Rattus norvegicus Vac14, Protein VAC14 homolog

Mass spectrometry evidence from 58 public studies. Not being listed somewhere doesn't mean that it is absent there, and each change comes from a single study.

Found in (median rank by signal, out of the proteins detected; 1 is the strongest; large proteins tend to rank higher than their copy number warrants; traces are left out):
NR8383 cells | #820 of 3700 (2 studies, 740 to 900)
PC12 cells | #940 of 3600 (3 studies, 780 to 2200)
nucleus accumbens | #1500 of 5900 (2 studies, 960 to 2000)
INS-1E cells | #2000 of 10000 (1 study)
cultured neuronal cells | #1600 of 6300 (1 study)
neurointermediate lobe of pituitary | #1700 of 7400 (2 studies, 1000 to 2400)
NR8383 macrophages | #780 of 1300 (1 study)
cardiac fibroblasts | #1200 of 2800 (1 study)
oligodendrocyte precursor cells | #1400 of 3400 (1 study)
cortical neurons | #1600 of 4700 (1 study)
Sertoli cells | #1700 of 4400 (1 study)
INS-1 832/13 cells | #1500 of 3200 (1 study)
frontal cortex | #2000 of 5800 (2 studies, 1200 to 2800)
thymus | #1600 of 3800 (1 study)
lateral septum | #1700 of 3800 (1 study)
kidney tubules | #2100 of 5900 (1 study)
heart | #2200 of 6700 (1 study)
cerebellar white matter | #2000 of 4900 (1 study)
kidney | #2000 of 5100 (5 studies, 1700 to 3500)
primitive heart tube | #2400 of 7100 (1 study)
INS-1 cells | #2000 of 5000 (1 study)
brain | #1700 of 3600 (4 studies, 1400 to 2700)
spleen | #1500 of 2600 (1 study)
RCS cells | #1700 of 3400 (1 study)
heart primordium | #2500 of 7200 (1 study)
cardiomyocytes | #2000 of 4200 (2 studies, 1300 to 2600)
cardiomyocyte-neuron co-culture | #1500 of 2500 (1 study)
cerebellum molecular layer | #2300 of 5100 (1 study)
liver | #2000 of 3900 (6 studies, 940 to 2500)
hippocampus | #2400 of 5200 (6 studies, 2000 to 2900)
spinal cord | #2800 of 6200 (3 studies, 1200 to 3000)
trigeminal ganglion | #2400 of 4800 (1 study)
testis | #2000 of 2900 (1 study)
glomerulus | #3000 of 6200 (1 study)
lung | #2800 of 5100 (3 studies, 1800 to 3400)
left atrium | #3000 of 5600 (1 study)
spermatocytes | #2600 of 4300 (1 study)
bone marrow mesenchymal stromal cells | #3500 of 7300 (1 study)
medial amygdala | #2800 of 4500 (1 study)
right atrium | #3300 of 5700 (1 study)
medial prefrontal cortex | #2900 of 4500 (1 study)
left ventricle | #3200 of 5400 (1 study)
submandibular gland | #3100 of 4700 (1 study)
right ventricle | #3300 of 5300 (1 study)

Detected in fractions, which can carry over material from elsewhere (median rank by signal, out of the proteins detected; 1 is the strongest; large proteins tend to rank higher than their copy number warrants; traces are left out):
cultured neurons, membranes | #550 of 2300 (1 study)
brain, synaptic vesicles | #640 of 3200 (1 study)
frontal cortex, synaptosomes | #1200 of 6700 (1 study)
INS-1E cells, cytoplasm | #1600 of 6800 (1 study)
INS-1E cells, membranes | #2000 of 9300 (1 study)

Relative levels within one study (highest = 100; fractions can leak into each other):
fractions of INS-1E cells: cytoplasm 100, whole 66, membranes 59, nucleus 20

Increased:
3 days of differentiation vs undifferentiated myoblasts, in membrane-enriched fraction of rat L6 myoblast cell line differentiated into myotubes: 1.4-fold (n=3)
7-day myotubes vs undifferentiated myoblasts, in membrane-enriched fraction of rat L6 myoblast cell line differentiated into myotubes: 1.5-fold (n=3)

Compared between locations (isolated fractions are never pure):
nucleus vs total lysate, in Rattus norvegicus INS-1E cells: 3.4-fold lower (n=3)
tubules vs glomeruli, after ex vivo perifusion, in Rattus norvegicus: 2.5-fold higher (n=3)